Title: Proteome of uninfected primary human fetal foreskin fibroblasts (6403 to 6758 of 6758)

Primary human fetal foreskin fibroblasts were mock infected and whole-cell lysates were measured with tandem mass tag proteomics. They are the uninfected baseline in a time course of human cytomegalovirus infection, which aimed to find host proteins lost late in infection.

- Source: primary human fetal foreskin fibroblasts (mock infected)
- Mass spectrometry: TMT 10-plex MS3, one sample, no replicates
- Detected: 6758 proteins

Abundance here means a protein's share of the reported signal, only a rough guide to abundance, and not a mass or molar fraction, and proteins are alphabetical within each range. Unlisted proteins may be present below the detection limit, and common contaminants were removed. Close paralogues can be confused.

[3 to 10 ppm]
- ABCA2 (ATP-binding cassette sub-family A member 2)
- ACD (Adrenocortical dysplasia protein homolog)
- ACTR5 (Actin-related protein 5)
- ADCY6 (Adenylate cyclase type 6)
- AGGF1 (Angiogenic factor with G patch and FHA domains 1)
- AGO1 (Protein argonaute-1)
- AHR (Aryl hydrocarbon receptor)
- ALAS1 (5-aminolevulinate synthase, non-specific, mitochondrial)
- ALG6 (Dolichyl pyrophosphate Man9GlcNAc2 alpha-1,3-glucosyltransferase)
- AMOT (Angiomotin)
- ANAPC10 (Anaphase-promoting complex subunit 10)
- ANAPC11 (Anaphase-promoting complex subunit 11)
- ANKRD10 (Ankyrin repeat domain-containing protein 10)
- AP1AR (AP-1 complex-associated regulatory protein)
- APBB1 (Amyloid beta precursor protein binding family B member 1)
- APBB2 (Amyloid beta precursor protein binding family B member 2)
- ARHGAP31 (Rho GTPase-activating protein 31)
- ARIH2 (E3 ubiquitin-protein ligase ARIH2)
- ASF1B (Histone chaperone ASF1B)
- ATG3 (Ubiquitin-like-conjugating enzyme ATG3)
- ATP13A2 (Polyamine-transporting ATPase 13A2)
- B3GALT6 (Beta-1,3-galactosyltransferase 6)
- B4GAT1 (Beta-1,4-glucuronyltransferase 1)
- BCAS3 (BCAS3 microtubule associated cell migration factor)
- BDP1 (Transcription factor TFIIIB component B'' homolog)
- BTD (Biotinidase)
- C12orf57 (Protein C10)
- C1orf43 (Protein C1orf43)
- C7orf25 (UPF0415 protein C7orf25)
- C8orf82 (UPF0598 protein C8orf82)
- CASKIN1 (Caskin-1)
- CASP8AP2 (CASP8-associated protein 2)
- CBLL1 (E3 ubiquitin-protein ligase Hakai)
- CCDC106 (Coiled-coil domain-containing protein 106)
- CCDC71 (Coiled-coil domain-containing protein 71)
- CCDC77 (Coiled-coil domain-containing protein 77)
- CCDC80 (Coiled-coil domain-containing protein 80)
- CCDC85B (Coiled-coil domain-containing protein 85B)
- CEBPG (CCAAT/enhancer-binding protein gamma)
- CEP152 (Centrosomal protein of 152 kDa)
- CEP250 (Centrosome-associated protein CEP250)
- CEP55 (Centrosomal protein of 55 kDa)
- CHCHD5 (Coiled-coil-helix-coiled-coil-helix domain-containing protein 5)
- CHD6 (Chromodomain-helicase-DNA-binding protein 6)
- CHRAC1 (Chromatin accessibility complex protein 1)
- CIAO3 (Cytosolic iron-sulfur assembly component 3)
- CLCN5 (H(+)/Cl(-) exchange transporter 5)
- CLUAP1 (Clusterin-associated protein 1)
- CNNM2 (Metal transporter CNNM2)
- CNNM3 (Metal transporter CNNM3)
- COQ7 (NADPH-dependent 3-demethoxyubiquinone 3-hydroxylase, mitochondrial)
- COX15 (Heme A synthase COX15)
- CPLANE1 (Ciliogenesis and planar polarity effector 1)
- CRABP1 (Cellular retinoic acid-binding protein 1)
- CRY1 (Cryptochrome-1)
- CRY2 (Cryptochrome-2)
- CSGALNACT2 (Chondroitin sulfate N-acetylgalactosaminyltransferase 2)
- CTDNEP1 (CTD nuclear envelope phosphatase 1)
- DCAF4 (DDB1- and CUL4-associated factor 4)
- DDR1 (Epithelial discoidin domain-containing receptor 1)
- DDX11 (ATP-dependent DNA helicase DDX11)
- DERL2 (Derlin-2)
- DGCR2 (Integral membrane protein DGCR2/IDD)
- DGKE (Diacylglycerol kinase epsilon)
- DNAJA4 (DnaJ homolog subfamily A member 4)
- DSCC1 (Sister chromatid cohesion protein DCC1)
- DSN1 (Kinetochore-associated protein DSN1 homolog)
- DTNB (Dystrobrevin beta)
- E2F3 (Transcription factor E2F3)
- E2F4 (Transcription factor E2F4)
- EFS (Embryonal Fyn-associated substrate)
- EIF3C (Eukaryotic translation initiation factor 3 subunit C)
- ELOF1 (Transcription elongation factor 1 homolog)
- ENTR1 (Endosome-associated-trafficking regulator 1)
- EPHA6 (Ephrin type-A receptor 6)
- ETNK1 (Ethanolamine kinase 1)
- FAM111A (Serine protease FAM111A)
- FAM133A (Protein FAM133A)
- FAM185A (Protein FAM185A)
- FAM193A (Protein FAM193A)
- FAM219A (Protein FAM219A)
- FAM3A (Protein FAM3A)
- FAM89B (Leucine repeat adapter protein 25)
- FKRP (Ribitol 5-phosphate transferase FKRP)
- FRS2 (Fibroblast growth factor receptor substrate 2)
- FSTL3 (Follistatin-related protein 3)
- GATA2 (Endothelial transcription factor GATA-2)
- GATAD1 (GATA zinc finger domain-containing protein 1)
- GET4 (Golgi to ER traffic protein 4 homolog)
- GKAP1 (G kinase-anchoring protein 1)
- GMNN (Geminin)
- GPR89A (Golgi pH regulator A)
- GTF2A1 (Transcription initiation factor IIA subunit 1)
- GTF2H5 (General transcription factor IIH subunit 5)
- GTPBP6 (Putative GTP-binding protein 6)
- GYPC (Glycophorin-C)
- HTRA3 (Serine protease HTRA3)
- HUS1 (Checkpoint protein HUS1)
- IBA57 (Iron-sulfur cluster assembly factor IBA57, mitochondrial)
- ICE2 (Little elongation complex subunit 2)
- IFT172 (Intraflagellar transport protein 172 homolog)
- IKBKE (Inhibitor of nuclear factor kappa-B kinase subunit epsilon)
- ING4 (Inhibitor of growth protein 4)
- ITPKB (Inositol-trisphosphate 3-kinase B)
- JAM3 (Junctional adhesion molecule C)
- JOSD1 (Josephin-1)
- JUND (Transcription factor JunD)
- KANSL2 (KAT8 regulatory NSL complex subunit 2)
- KAT2A (Histone acetyltransferase KAT2A)
- KAT6B (Histone acetyltransferase KAT6B)
- KBTBD4 (Kelch repeat and BTB domain-containing protein 4)
- KCTD3 (BTB/POZ domain-containing protein KCTD3)
- KGD4 (Alpha-ketoglutarate dehydrogenase component 4)
- KLHL12 (Kelch-like protein 12)
- LDB3 (LIM domain-binding protein 3)
- LIN37 (Protein lin-37 homolog)
- LRIG2 (Leucine-rich repeats and immunoglobulin-like domains protein 2)
- LRRC20 (Leucine-rich repeat-containing protein 20)
- LYRM2 (LYR motif-containing protein 2)
- LZTR1 (Leucine-zipper-like transcriptional regulator 1)
- MAF1 (Repressor of RNA polymerase III transcription MAF1 homolog)
- MAP3K11 (Mitogen-activated protein kinase kinase kinase 11)
- MAP7D2 (MAP7 domain-containing protein 2)
- MAPK12 (Mitogen-activated protein kinase 12)
- MAPKAPK3 (MAP kinase-activated protein kinase 3)
- MCOLN1 (Mucolipin-1)
- MED13 (Mediator of RNA polymerase II transcription subunit 13)
- MED22 (Mediator of RNA polymerase II transcription subunit 22)
- MELTF (Melanotransferrin)
- MICB (MHC class I polypeptide-related sequence B)
- MIER3 (Mesoderm induction early response protein 3)
- MITD1 (MIT domain-containing protein 1)
- MLLT11 (Protein AF1q)
- MRFAP1 (MORF4 family-associated protein 1)
- MRGPRF (Mas-related G-protein coupled receptor member F)
- MROH1 (Maestro heat-like repeat-containing protein family member 1)
- MSMO1 (Methylsterol monooxygenase 1)
- MSX1 (Homeobox protein MSX-1)
- MTERF1 (Transcription termination factor 1, mitochondrial)
- MTFR1 (Mitochondrial fission regulator 1)
- MTRF1 (Peptide chain release factor 1, mitochondrial)
- NAT1 (Arylamine N-acetyltransferase 1)
- NEURL4 (Neuralized-like protein 4)
- NFATC1 (Nuclear factor of activated T-cells, cytoplasmic 1)
- NOA1 (Nitric oxide-associated protein 1)
- NOCT (Nocturnin)
- NRBF2 (Nuclear receptor-binding factor 2)
- NUDT18 (8-oxo-dGDP phosphatase NUDT18)
- NUDT2 (Bis(5'-nucleosyl)-tetraphosphatase [asymmetrical])
- OGFRL1 (Opioid growth factor receptor-like protein 1)
- OTULINL (Inactive ubiquitin thioesterase OTULINL)
- PAG1 (Phosphoprotein associated with glycosphingolipid-enriched microdomains 1)
- PCGF5 (Polycomb group RING finger protein 5)
- PDCD2L (Programmed cell death protein 2-like)
- PDCL (Phosducin-like protein)
- PDF (Peptide deformylase, mitochondrial)
- PEF1 (Peflin)
- PHF20 (PHD finger protein 20)
- PIAS2 (E3 SUMO-protein ligase PIAS2)
- PIGA (Phosphatidylinositol N-acetylglucosaminyltransferase subunit A)
- PIGB (GPI alpha-1,2-mannosyltransferase 3)
- PIGU (GPI-anchor transamidase component PIGU)
- PIP4P2 (Type 2 phosphatidylinositol 4,5-bisphosphate 4-phosphatase)
- PKP4 (Plakophilin-4)
- PLEKHF1 (Pleckstrin homology domain-containing family F member 1)
- PLEKHG3 (Pleckstrin homology domain-containing family G member 3)
- POLE2 (DNA polymerase epsilon subunit 2)
- POLG2 (DNA polymerase subunit gamma-2)
- POLR1H (DNA-directed RNA polymerase I subunit RPA12)
- POLR2F (DNA-directed RNA polymerases I, II, and III subunit RPABC2)
- POMGNT2 (Protein O-linked-mannose beta-1,4-N-acetylglucosaminyltransferase 2)
- PPOX (Protoporphyrinogen oxidase)
- PPP1R13B (Apoptosis-stimulating of p53 protein 1)
- PPP2R2D (Serine/threonine-protein phosphatase 2A 55 kDa regulatory subunit B delta isoform)
- PRKD2 (Serine/threonine-protein kinase D2)
- RABIF (Guanine nucleotide exchange factor MSS4)
- REL (Proto-oncogene c-Rel)
- RETREG2 (Reticulophagy regulator 2)
- RIDA (2-iminobutanoate/2-iminopropanoate deaminase)
- RNF5 (E3 ubiquitin-protein ligase RNF5)
- RPL26L1 (Ribosomal protein uL24-like)
- S100A3 (Protein S100-A3)
- SAMD9 (Sterile alpha motif domain-containing protein 9)
- SCARB1 (Scavenger receptor class B member 1)
- SCRN3 (Secernin-3)
- SELENOS (Selenoprotein S)
- SFMBT1 (Scm-like with four MBT domains protein 1)
- SFMBT2 (Scm-like with four MBT domains protein 2)
- SIRT2 (NAD-dependent protein deacetylase sirtuin-2)
- SIVA1 (Apoptosis regulatory protein Siva)
- SKP2 (S-phase kinase-associated protein 2)
- SLC16A6 (Monocarboxylate transporter 7)
- SLC19A1 (Reduced folate transporter)
- SLC25A33 (Solute carrier family 25 member 33)
- SLC25A44 (Solute carrier family 25 member 44)
- SLC30A6 (Zinc transporter 6)
- SNAPC4 (snRNA-activating protein complex subunit 4)
- SNTA1 (Alpha-1-syntrophin)
- SOD3 (Extracellular superoxide dismutase [Cu-Zn])
- SORBS1 (Sorbin and SH3 domain-containing protein 1)
- SP110 (Sp110 nuclear body protein)
- SPIN1 (Spindlin-1)
- SSR3 (Translocon-associated protein subunit gamma)
- STARD9 (StAR-related lipid transfer protein 9)
- STON1 (Stonin-1)
- STRIP2 (Striatin-interacting protein 2)
- SZT2 (KICSTOR complex protein SZT2)
- TBX5 (T-box transcription factor TBX5)
- TCAIM (T-cell activation inhibitor, mitochondrial)
- TCTN3 (Tectonic-3)
- TFPT (TCF3 fusion partner)
- TLE1 (Transducin-like enhancer protein 1)
- TNFRSF10D (Tumor necrosis factor receptor superfamily member 10D)
- TNFRSF1A (Tumor necrosis factor receptor superfamily member 1A)
- TNRC18 (Trinucleotide repeat-containing gene 18 protein)
- TONSL (Tonsoku-like protein)
- TOPORS (E3 ubiquitin-protein ligase Topors)
- TRADD (Tumor necrosis factor receptor type 1-associated DEATH domain protein)
- TRMT10A (tRNA methyltransferase 10 homolog A)
- TRPS1 (Zinc finger transcription factor Trps1)
- TSEN54 (tRNA-splicing endonuclease subunit Sen54)
- TSPYL4 (Testis-specific Y-encoded-like protein 4)
- TTI2 (TELO2-interacting protein 2)
- TUBGCP6 (Gamma-tubulin complex component 6)
- TULP3 (Tubby-related protein 3)
- TUT1 (Speckle targeted PIP5K1A-regulated poly(A) polymerase)
- TWNK (Twinkle mtDNA helicase)
- TXNDC11 (Thioredoxin domain-containing protein 11)
- TYMP (Thymidine phosphorylase)
- UBAP1 (Ubiquitin-associated protein 1)
- UQCRQ (Cytochrome b-c1 complex subunit 8)
- VKORC1 (Vitamin K epoxide reductase complex subunit 1)
- VPS51 (Vacuolar protein sorting-associated protein 51 homolog)
- VPS54 (Vacuolar protein sorting-associated protein 54)
- WDR83 (WD repeat domain-containing protein 83)
- XPA (DNA repair protein complementing XP-A cells)
- YIPF1 (Protein YIPF1)
- YJU2B (Probable splicing factor YJU2B)
- ZBTB14 (Zinc finger and BTB domain-containing protein 14)
- ZBTB2 (Zinc finger and BTB domain-containing protein 2)
- ZBTB8OS (Protein archease)
- ZCCHC10 (Zinc finger CCHC domain-containing protein 10)
- ZCCHC4 (rRNA N(6)-adenosine-methyltransferase ZCCHC4)
- ZFYVE26 (Zinc finger FYVE domain-containing protein 26)
- ZMIZ2 (Zinc finger MIZ domain-containing protein 2)
- ZNF316 (Zinc finger protein 316)
- ZNF593 (Zinc finger protein 593)
- ZNF667 (Zinc finger protein 667)
- ZNF93 (Zinc finger protein 93)
- ZNHIT1 (Zinc finger HIT domain-containing protein 1)
- ZNHIT3 (Zinc finger HIT domain-containing protein 3)

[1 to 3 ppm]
- AKIRIN2 (Akirin-2)
- AMBRA1 (Activating molecule in BECN1-regulated autophagy protein 1)
- AMMECR1 (Nuclear protein AMMECR1)
- ATG2A (Autophagy-related protein 2 homolog A)
- ATP5MK (ATP synthase F(0) complex subunit k, mitochondrial)
- ATP8B1 (Phospholipid-transporting ATPase IC)
- CBFA2T2 (Protein CBFA2T2)
- CBLB (E3 ubiquitin-protein ligase CBL-B)
- CCND3 (G1/S-specific cyclin-D3)
- CCNE1 (G1/S-specific cyclin-E1)
- CDAN1 (Codanin-1)
- CDK19 (Cyclin-dependent kinase 19)
- CENPQ (Centromere protein Q)
- CEP78 (Centrosomal protein of 78 kDa)
- CGREF1 (Cell growth regulator with EF hand domain protein 1)
- CITED2 (Cbp/p300-interacting transactivator 2)
- CMPK2 (UMP-CMP kinase 2, mitochondrial)
- CXXC5 (CXXC-type zinc finger protein 5)
- CYP4V2 (Cytochrome P450 4V2)
- CYTH1 (Cytohesin-1)
- DAD1 (Dolichyl-diphosphooligosaccharide--protein glycosyltransferase subunit DAD1)
- DCUN1D4 (DCN1-like protein 4)
- DDX59 (Probable ATP-dependent RNA helicase DDX59)
- DEDD (Death effector domain-containing protein)
- DPY19L3 (Protein C-mannosyl-transferase DPY19L3)
- EAPP (E2F-associated phosphoprotein)
- EGFL7 (Epidermal growth factor-like protein 7)
- ENOSF1 (Mitochondrial enolase superfamily member 1)
- ENTPD5 (Nucleoside diphosphate phosphatase ENTPD5)
- FAM8A1 (Protein FAM8A1)
- FBXL19 (F-box/LRR-repeat protein 19)
- FHIP1B (FHF complex subunit HOOK-interacting protein 1B)
- GON7 (EKC/KEOPS complex subunit GON7)
- IFT25 (Intraflagellar transport protein 25 homolog)
- ISCA1 (Iron-sulfur cluster assembly 1 homolog, mitochondrial)
- JADE3 (Protein Jade-3)
- KANSL3 (KAT8 regulatory NSL complex subunit 3)
- KCTD12 (BTB/POZ domain-containing protein KCTD12)
- KLF13 (Krueppel-like factor 13)
- KLF4 (Krueppel-like factor 4)
- LENG1 (Leukocyte receptor cluster member 1)
- LRIF1 (Ligand-dependent nuclear receptor-interacting factor 1)
- LYRM9 (LYR motif-containing protein 9)
- MED25 (Mediator of RNA polymerase II transcription subunit 25)
- MFAP2 (Microfibrillar-associated protein 2)
- MKRN1 (E3 ubiquitin-protein ligase makorin-1)
- MMS22L (Protein MMS22-like)
- MPV17L2 (Mpv17-like protein 2)
- MRS2 (Magnesium transporter MRS2 homolog, mitochondrial)
- MSANTD2 (Myb/SANT-like DNA-binding domain-containing protein 2)
- MTF2 (Metal-response element-binding transcription factor 2)
- MTFP1 (Mitochondrial fission process protein 1)
- MTRFR (Mitochondrial translation release factor in rescue)
- NCOA2 (Nuclear receptor coactivator 2)
- NPRL2 (GATOR1 complex protein NPRL2)
- NXT1 (NTF2-related export protein 1)
- OSBP2 (Oxysterol-binding protein 2)
- OTUD5 (OTU domain-containing protein 5)
- PABPN1 (Polyadenylate-binding protein 2)
- PAPOLG (Poly(A) polymerase gamma)
- PFKFB4 (6-phosphofructo-2-kinase/fructose-2,6-bisphosphatase 4)
- PHACTR4 (Phosphatase and actin regulator 4)
- PHC1 (Polyhomeotic-like protein 1)
- PHF12 (PHD finger protein 12)
- PLEKHA1 (Pleckstrin homology domain-containing family A member 1)
- PNMA1 (Paraneoplastic antigen Ma1)
- POLR3K (DNA-directed RNA polymerase III subunit RPC10)
- PPM1L (Protein phosphatase 1L)
- PWWP2A (PWWP domain-containing protein 2A)
- RBM4B (RNA-binding protein 4B)
- REST (RE1-silencing transcription factor)
- RHBDD3 (Rhomboid domain-containing protein 3)
- RHPN2 (Rhophilin-2)
- RNASEH1 (Ribonuclease H1)
- RNF121 (E3 ubiquitin ligase RNF121)
- RRN3 (RNA polymerase I-specific transcription initiation factor RRN3)
- RUNX3 (Runt-related transcription factor 3)
- RXYLT1 (Ribitol-5-phosphate xylosyltransferase 1)
- SEC11C (Signal peptidase complex catalytic subunit SEC11C)
- SFXN2 (Sideroflexin-2)
- SIKE1 (Suppressor of IKBKE 1)
- SLC39A8 (Metal cation symporter ZIP8)
- SPOP (Speckle-type POZ protein)
- SRPX (Sushi repeat-containing protein SRPX)
- SS18L1 (Calcium-responsive transactivator)
- TAF5L (TAF5-like RNA polymerase II p300/CBP-associated factor-associated factor 65 kDa subunit 5L)
- TAF8 (Transcription initiation factor TFIID subunit 8)
- TMCC2 (Transmembrane and coiled-coil domains protein 2)
- TMEM128 (Transmembrane protein 128)
- TMEM131L (Transmembrane protein 131-like)
- TNIP1 (TNFAIP3-interacting protein 1)
- TPPP3 (Tubulin polymerization-promoting protein family member 3)
- TRAF7 (E3 ubiquitin-protein ligase TRAF7)
- TSHZ3 (Teashirt homolog 3)
- TTC14 (Tetratricopeptide repeat protein 14)
- UST (Uronyl 2-sulfotransferase)
- WFDC1 (WAP four-disulfide core domain protein 1)
- WRAP53 (Telomerase Cajal body protein 1)
- ZNF827 (Zinc finger protein 827)

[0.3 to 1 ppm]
- COX11 (Cytochrome c oxidase assembly protein COX11, mitochondrial)
- FN3K (Fructosamine-3-kinase)
- GNAO1 (Guanine nucleotide-binding protein G(o) subunit alpha)
- LIFR (Leukemia inhibitory factor receptor)

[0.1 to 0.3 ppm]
- GINS1 (DNA replication complex GINS protein PSF1)
- TMEM242 (Transmembrane protein 242)